# Proteins co-purifying with FLAG-tagged TDP2 from etoposide-treated human MDA-MB-231 breast cancer cells

FLAG-tagged TDP2 was purified from MDA-MB-231 breast cancer cells treated with etoposide and compared with control anti-FLAG pull-downs from cells given the same drug. TDP2 removes topoisomerase II remnants from DNA ends by cutting the phosphotyrosyl bond that links the enzyme to DNA. Etoposide generates exactly these trapped topoisomerase II–DNA complexes.

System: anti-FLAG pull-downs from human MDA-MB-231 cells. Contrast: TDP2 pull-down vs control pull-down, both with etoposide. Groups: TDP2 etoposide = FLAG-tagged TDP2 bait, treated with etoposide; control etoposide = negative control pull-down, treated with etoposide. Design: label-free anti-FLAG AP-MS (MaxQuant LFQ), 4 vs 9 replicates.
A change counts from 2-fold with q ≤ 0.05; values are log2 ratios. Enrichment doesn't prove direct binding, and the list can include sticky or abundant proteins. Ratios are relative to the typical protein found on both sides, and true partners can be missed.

Of 512 proteins tested, 1 was enriched.

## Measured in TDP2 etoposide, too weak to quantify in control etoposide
gene,name,replicates detected
TDP2,Tyrosyl-DNA phosphodiesterase 2,4/4

The bait itself was recovered in all four replicate pull-downs.